# Glycine max LOC100799931 (Purple acid phosphatase)

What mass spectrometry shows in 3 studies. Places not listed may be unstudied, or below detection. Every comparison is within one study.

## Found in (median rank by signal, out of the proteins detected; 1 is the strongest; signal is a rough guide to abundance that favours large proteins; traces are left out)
root: rank 2300 of 5500 (1 study)
seed: rank 2300 of 3500 (1 study)
leaf: rank 3900 of 7200 (1 study)

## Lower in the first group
roots including hypocotyl of 4-day-old soybean seedlings, cultivar Enrei | flooding (2 days) vs non-flooded, in wild type | 1.7-fold (n=3)
roots including hypocotyl of 4-day-old soybean seedlings, flooding-tolerant mutant line | flooding (2 days) vs non-flooded, in mutant line | 1.9-fold (n=3)